**Proteome change in human KOLF2.1J iPSCs after 14 days of neuronal differentiation (1 to 258 of 5160)**

This comparison contrasts neurons derived from human KOLF2.1J induced pluripotent stem cells after 14 days of differentiation with the undifferentiated starting cells. Whole-cell lysates were analysed by label-free FAIMS data-independent acquisition mass spectrometry at -35 V.

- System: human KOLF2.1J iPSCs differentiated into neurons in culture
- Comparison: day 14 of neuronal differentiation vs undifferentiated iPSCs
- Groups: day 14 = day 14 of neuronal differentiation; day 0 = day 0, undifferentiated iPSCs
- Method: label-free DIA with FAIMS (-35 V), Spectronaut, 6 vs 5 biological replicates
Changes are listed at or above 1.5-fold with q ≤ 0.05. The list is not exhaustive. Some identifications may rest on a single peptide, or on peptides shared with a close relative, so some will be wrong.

Of 7624 proteins compared, 2574 were higher and 2586 lower in “day 14” than in “day 0”.

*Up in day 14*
gene	description	factor	same_direction_in
SYT5	Synaptotagmin-5	28000-fold	6/6
POU4F1	POU domain, class 4, transcription factor 1	24000-fold	6/6
PLPPR1	Phospholipid phosphatase-related protein type 1	22000-fold	6/6
CHRNA4	Neuronal acetylcholine receptor subunit alpha-4	14000-fold	6/6
KIAA0513	Uncharacterized protein KIAA0513	14000-fold	6/6
PSD2	PH and SEC7 domain-containing protein 2	12000-fold	6/6
SH2D3C	SH2 domain-containing protein 3C	10000-fold	6/6
SNAP25	Synaptosomal-associated protein 25	9600-fold	6/6
FBXL2	F-box/LRR-repeat protein 2	8900-fold	6/6
IDUA	Alpha-L-iduronidase	4300-fold	6/6
ZEB1	Zinc finger E-box-binding homeobox 1	4200-fold	6/6
INA	Alpha-internexin	4100-fold	6/6
ACSL6	Long-chain-fatty-acid--CoA ligase 6	3800-fold	6/6
PPFIA2	Liprin-alpha-2	3200-fold	6/6
PCSK2	Neuroendocrine convertase 2	2700-fold	6/6
STS	Steryl-sulfatase	2500-fold	3/3
LGI4	Leucine-rich repeat LGI family member 4	2300-fold	2/2
FRY	Protein furry homolog	2000-fold	6/6
KCNT2	Potassium channel subfamily T member 2	1700-fold	6/6
KCNH2	Voltage-gated inwardly rectifying potassium channel KCNH2	1500-fold	6/6
FRMPD1	FERM and PDZ domain-containing protein 1	1300-fold	3/3
CARMIL3	Capping protein, Arp2/3 and myosin-I linker protein 3	1100-fold	6/6
GFRA1	GDNF family receptor alpha-1	960-fold	6/6
SSH2	Protein phosphatase Slingshot homolog 2	900-fold	4/4
XKR4	XK-related protein 4	890-fold	6/6
TRIM67	Tripartite motif-containing protein 67	880-fold	6/6
NEFL	Neurofilament light polypeptide	790-fold	6/6
PLEKHH3	Pleckstrin homology domain-containing family H member 3	640-fold	6/6
CPNE4	Copine-4	620-fold	3/3
MAPT	Microtubule-associated protein	570-fold	6/6
FAM171B	Protein FAM171B	570-fold	6/6
PLXNA3	Plexin-A3	570-fold	6/6
PRKG2	cGMP-dependent protein kinase 2	530-fold	6/6
INPP1	Inositol polyphosphate 1-phosphatase	510-fold	6/6
GRIA2	Glutamate receptor 2	480-fold	4/4
SYNM	Synemin	450-fold	6/6
C1QTNF4	Complement C1q tumor necrosis factor-related protein 4	390-fold	6/6
AMER2	APC membrane recruitment protein 2	370-fold	6/6
DOC2A	Double C2-like domain-containing protein alpha	340-fold	6/6
SLIT1	Slit homolog 1 protein	320-fold	6/6
SPOCK2	Testican-2	320-fold	6/6
PRKG1	cGMP-dependent protein kinase 1	220-fold	6/6
EDIL3	EGF-like repeat and discoidin I-like domain-containing protein 3	200-fold	6/6
TAGLN3	Transgelin-3	190-fold	6/6
CNTN2	Contactin-2	180-fold	6/6
DCX	Neuronal migration protein doublecortin	170-fold	6/6
ITGA9	Integrin alpha-9	170-fold	6/6
SRCIN1	SRC kinase signaling inhibitor 1	170-fold	6/6
CDH13	Cadherin-13	160-fold	6/6
SCN3A	Sodium channel protein type 3 subunit alpha	140-fold	6/6
RHOB	Rho-related GTP-binding protein RhoB	140-fold	6/6
ABCG1	ATP-binding cassette sub-family G member 1	140-fold	6/6
DCLK1	Serine/threonine-protein kinase DCLK1	130-fold	6/6
MAP7D2	MAP7 domain-containing protein 2	120-fold	6/6
SGSM2	Small G protein signaling modulator 2	120-fold	6/6
NECAB2	N-terminal EF-hand calcium-binding protein 2	110-fold	6/6
DMAC2L	ATP synthase subunit s, mitochondrial	110-fold	6/6
NAPB	Beta-soluble NSF attachment protein	110-fold	6/6
SCAMP5	Secretory carrier-associated membrane protein 5	110-fold	6/6
RUFY3	Protein RUFY3	110-fold	6/6
SLC4A8	Electroneutral sodium bicarbonate exchanger 1	100-fold	6/6
MSRB2	Methionine-R-sulfoxide reductase B2, mitochondrial	98-fold	4/4
TMOD2	Tropomodulin-2	97-fold	6/6
DPYSL5	Dihydropyrimidinase-related protein 5	97-fold	6/6

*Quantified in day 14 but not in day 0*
symbol	description	replicates_detected
ELAVL3	ELAV-like protein 3	6/6
REEP1	Receptor expression-enhancing protein 1	6/6
ELAVL4	ELAV-like protein 4	6/6
SLC18A3	Vesicular acetylcholine transporter	6/6
P2RX3	P2X purinoceptor 3	6/6
CNRIP1	CB1 cannabinoid receptor-interacting protein 1	6/6
TMEFF2	Tomoregulin-2	6/6
DHX58	ATP-dependent RNA helicase DHX58	6/6
SULT4A1	Sulfotransferase 4A1	6/6
CCDC92	Coiled-coil domain-containing protein 92	6/6
CELF3	CUGBP Elav-like family member 3	6/6
SCD5	Stearoyl-CoA desaturase 5	6/6
MPP3	MAGUK p55 subfamily member 3	6/6
CLVS1	Clavesin-1	6/6
DNER	Delta and Notch-like epidermal growth factor-related receptor	6/6
KCNQ2	Potassium voltage-gated channel subfamily KQT member 2	6/6
GOLGA7B	Golgin subfamily A member 7B	6/6
DACH1	Dachshund homolog 1	6/6
SV2B	Synaptic vesicle glycoprotein 2B	6/6
DMTN	Dematin	6/6
SLC1A2	Excitatory amino acid transporter 2	6/6
TMEM132E	Transmembrane protein 132E	6/6
SCG3	Secretogranin-3	6/6
CELF4	CUGBP Elav-like family member 4	6/6
GRK5	G protein-coupled receptor kinase 5	6/6
CPLX1	Complexin-1	6/6
CPLX2	Complexin-2	6/6
VASH1	Tubulinyl-Tyr carboxypeptidase 1	6/6
HEYL	Hairy/enhancer-of-split related with YRPW motif-like protein	5/6
TSPAN7	Tetraspanin-7	6/6
ADGRG1	Adhesion G-protein coupled receptor G1	6/6
ATP2B2	Calcium-transporting ATPase	6/6
CNTN5	Contactin-5	6/6
THSD7B	Thrombospondin type-1 domain-containing protein 7B	6/6
ADAP1	Arf-GAP with dual PH domain-containing protein 1	6/6
DPF3	Zinc finger protein DPF3	6/6
TMEM121B	Transmembrane protein 121B	6/6
HCN3	Potassium/sodium hyperpolarization-activated cyclic nucleotide-gated channel 3	6/6
CACNA1B	Voltage-dependent N-type calcium channel subunit alpha-1B	6/6
ALDH8A1	2-aminomuconic semialdehyde dehydrogenase	6/6
TMTC4	Protein O-mannosyl-transferase TMTC4	6/6
PLPPR2	Phospholipid phosphatase-related protein type 2	6/6
CXXC4	CXXC-type zinc finger protein 4	5/6
APLP1	Amyloid beta precursor like protein 1	6/6
SLC35F3	Solute carrier family 35 member F3	5/6
RTN4RL1	Reticulon-4 receptor-like 1	6/6
LMTK3	Serine/threonine-protein kinase LMTK3	6/6
SAMD14	Sterile alpha motif domain-containing protein 14	6/6
PBLD	Phenazine biosynthesis-like domain-containing protein	6/6
MICU3	Calcium uptake protein 3, mitochondrial	6/6
GPM6A	Neuronal membrane glycoprotein M6-a	6/6
HGSNAT	Heparan-alpha-glucosaminide N-acetyltransferase	6/6
SVIP	Small VCP/p97-interacting protein	6/6
DYRK1B	Dual specificity tyrosine-phosphorylation-regulated kinase 1B	6/6
PTPRN2	Receptor-type tyrosine-protein phosphatase N2	6/6
CD47	Leukocyte surface antigen CD47	6/6
PLCXD2	PI-PLC X domain-containing protein 2	6/6
AMIGO1	Amphoterin-induced protein 1	6/6
ELAPOR1	Endosome/lysosome-associated apoptosis and autophagy regulator 1	6/6
LY6H	Lymphocyte antigen 6H	6/6
MATCAP1	Microtubule-associated tyrosine carboxypeptidase 1	6/6
CDH6	Cadherin-6	6/6
SYBU	Syntabulin	6/6
ST8SIA2	Alpha-2,8-sialyltransferase 8B	6/6
ARSF	Arylsulfatase F	6/6

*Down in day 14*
gene_name	protein	factor	same_direction_in
FAM83D	Protein FAM83D	8400-fold	2/2
CDCA3	Cell division cycle-associated protein 3	7400-fold	2/2
MMS22L	Protein MMS22-like	3500-fold	2/2
EMILIN3	EMILIN-3	1900-fold	2/2
JMJD1C	Probable JmjC domain-containing histone demethylation protein 2C	810-fold	3/3
TTC38	Tetratricopeptide repeat protein 38	270-fold	2/2
UBXN2A	UBX domain-containing protein 2A	260-fold	2/2
SNAPC4	snRNA-activating protein complex subunit 4	210-fold	2/2
SLFN13	Schlafen family member 13	170-fold	2/2
ETV3	ETS translocation variant 3	140-fold	2/2
DYNC2I2	Cytoplasmic dynein 2 intermediate chain 2	110-fold	2/2
STXBP2	Syntaxin-binding protein 2	110-fold	2/2
ARHGAP26	Rho GTPase-activating protein 26	71-fold	2/2
PDLIM7	PDZ and LIM domain protein 7	68-fold	2/2
DZIP3	E3 ubiquitin-protein ligase DZIP3	66-fold	2/2
SFRP2	Secreted frizzled-related protein 2	66-fold	2/2
CLDN6	Claudin-6	62-fold	3/3
DPPA4	Developmental pluripotency-associated protein 4	60-fold	6/6
L1TD1	LINE-1 type transposase domain-containing protein 1	60-fold	6/6
POU5F1	POU domain, class 5, transcription factor 1	56-fold	5/5
GJA1	Gap junction alpha-1 protein	55-fold	3/3
LSR	Lipolysis stimulated lipoprotein receptor	50-fold	3/3
DSG2	Desmoglein-2	48-fold	2/2
GINS1	DNA replication complex GINS protein PSF1	48-fold	3/3
ESRP1	Epithelial splicing regulatory protein 1	42-fold	3/3
WDR76	WD repeat-containing protein 76	41-fold	2/2
TJP2	Tight junction protein 2	40-fold	5/5
SH3BP1	SH3 domain-binding protein 1	40-fold	2/2
OFD1	Centriole and centriolar satellite protein OFD1	36-fold	2/2
TATDN1	Deoxyribonuclease TATDN1	35-fold	3/3
PPAN	Suppressor of SWI4 1 homolog	35-fold	6/6
PLK1	Serine/threonine-protein kinase PLK1	35-fold	3/3
KIF2C	Kinesin-like protein KIF2C	34-fold	5/5
PSME3IP1	PSME3-interacting protein	34-fold	2/2
CHAF1A	Chromatin assembly factor 1 subunit A	33-fold	4/4
WDHD1	WD repeat and HMG-box DNA-binding protein 1	33-fold	6/6
P3H3	Prolyl 3-hydroxylase 3	31-fold	5/5
APOE	Apolipoprotein E	31-fold	6/6
VRTN	Vertnin	31-fold	4/4
SALL2	Sal-like protein 2	31-fold	6/6
IQGAP1	Ras GTPase-activating-like protein IQGAP1	30-fold	6/6
CALD1	Caldesmon 1	30-fold	6/6
CYP2S1	Cytochrome P450 2S1	29-fold	3/3
YBX3	Y-box-binding protein 3	28-fold	6/6
ITGA6	Integrin alpha-6	27-fold	6/6
MCM6	DNA replication licensing factor MCM6	26-fold	6/6
CA14	Carbonic anhydrase 14	25-fold	3/3
DNMT3B	DNA (cytosine-5)-methyltransferase 3B	25-fold	6/6
HSPG2	Basement membrane-specific heparan sulfate proteoglycan core protein	24-fold	6/6
SALL4	Sal-like protein 4	24-fold	6/6
TK1	Thymidine kinase, cytosolic	23-fold	4/4
RNASEH2C	Ribonuclease H2 subunit C	23-fold	2/2
NHERF1	Na(+)/H(+) exchange regulatory cofactor NHE-RF1	23-fold	6/6
ASF1B	Histone chaperone ASF1B	23-fold	3/3
DHFR	Dihydrofolate reductase	23-fold	5/5
FANCD2	Fanconi anemia group D2 protein	23-fold	4/4
TRIP10	Thyroid hormone receptor interactor 10	23-fold	5/5
PTPN6	Tyrosine-protein phosphatase non-receptor type 6	22-fold	2/2
HMGN2/HMGN3	Non-histone chromosomal protein HMG-17	22-fold	6/6
MCM3	DNA replication licensing factor MCM3	22-fold	6/6
NCAPG	Condensin complex subunit 3	22-fold	6/6
PASK	PAS domain-containing serine/threonine-protein kinase	21-fold	3/3
PDLIM5	PDZ and LIM domain protein 5	21-fold	5/5
HELLS	Lymphoid-specific helicase	21-fold	6/6

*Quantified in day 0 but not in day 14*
symbol	protein_name	replicates_detected
EPCAM	Epithelial cell adhesion molecule	5/5
TRIP6	Thyroid receptor-interacting protein 6	5/5
COL4A1	Collagen alpha-1(IV) chain	5/5
F11R	Junctional adhesion molecule A	5/5
FAM162A	Protein FAM162A	5/5
PAWR	PRKC apoptosis WT1 regulator protein	5/5
PMAIP1	Phorbol-12-myristate-13-acetate-induced protein 1	5/5
MAP7	Ensconsin	5/5
NFYC	Nuclear transcription factor Y subunit gamma	4/5
CCNA2	Cyclin-A2	5/5
SPINT1	Kunitz-type protease inhibitor 1	5/5
VAMP8	Vesicle-associated membrane protein 8	5/5
TRIM25	E3 ubiquitin/ISG15 ligase TRIM25	5/5
CDCA7L	Cell division cycle-associated 7-like protein	5/5
PTPRZ1	Receptor-type tyrosine-protein phosphatase zeta	5/5
SDC4	Syndecan-4	5/5
FTL	Ferritin light chain	5/5
SYPL1	Synaptophysin-like protein 1	5/5
NANOGP8/NANOGP1/NANOG	Homeobox protein NANOGP8	5/5
DNAJB6	DnaJ heat shock protein family (Hsp40) member B6	5/5
NDC80	Kinetochore protein NDC80 homolog	5/5
PTTG1/PTTG2	Securin	5/5
ARHGEF16	Rho guanine nucleotide exchange factor 16	5/5
PNKD	Probable thioesterase PNKD	5/5
ARHGAP8	Rho GTPase-activating protein 8	5/5
RAB43	Ras-related protein Rab-43	5/5
PACSIN3	Protein kinase C and casein kinase substrate in neurons protein 3	5/5
KCTD14	BTB/POZ domain-containing protein KCTD14	5/5
SORBS3	Vinexin	5/5
CDCA5	Sororin	5/5
PCLAF	PCNA-associated factor	5/5
LCK	Tyrosine-protein kinase Lck	5/5
PAGR1	PAXIP1-associated glutamate-rich protein 1	5/5
DPPA2	Developmental pluripotency-associated protein 2	5/5
SPART	Spartin	5/5
ZSCAN10	Zinc finger and SCAN domain-containing protein 10	5/5
JPH1	Junctophilin-1	5/5
LAD1	Ladinin-1	5/5
DESI2	Deubiquitinase DESI2	5/5
ZIC5	Zinc finger protein ZIC 5	5/5
TWSG1	Twisted gastrulation protein homolog 1	5/5
FBXO5	F-box only protein 5	5/5
CCNB1	G2/mitotic-specific cyclin-B1	5/5
CRYM	Ketimine reductase mu-crystallin	5/5
TDRP	Testis development-related protein	5/5
PLS1	Plastin-1	5/5
HERC6	Probable E3 ubiquitin-protein ligase HERC6	4/5
OIP5	Protein Mis18-beta	5/5
TRIM47	E3 ubiquitin-protein ligase TRIM47	5/5
WDR62	WD repeat-containing protein 62	5/5
GOLPH3L	Golgi phosphoprotein 3-like	5/5
RRP36	Ribosomal RNA processing protein 36 homolog	5/5
UNC93B1	Protein unc-93 homolog B1	5/5
POLD3	DNA polymerase delta subunit 3	5/5
ISG15	Ubiquitin-like protein ISG15	5/5
LRAT	Lecithin retinol acyltransferase	5/5
MIS18BP1	Mis18-binding protein 1	5/5
STOM	Stomatin	5/5
CD74	HLA class II histocompatibility antigen gamma chain	5/5
CEBPE	CCAAT/enhancer-binding protein epsilon	5/5
SOX3	Transcription factor SOX-3	5/5
USP37	Ubiquitin carboxyl-terminal hydrolase 37	5/5
MUTYH	Adenine DNA glycosylase	5/5
RAB25	Ras-related protein Rab-25	5/5
RAB11FIP1	Rab11 family-interacting protein 1	5/5

Neurofilament light chain, alpha-internexin, SNAP25, synaptotagmin-5 and neuronal potassium channels rise. Pluripotency markers (POU5F1, DPPA4, L1TD1), epithelial proteins (EPCAM, desmoglein-2, ESRP1) and connexin-43 fall. Fold values in the thousands are driven by near-undetectable levels on one side.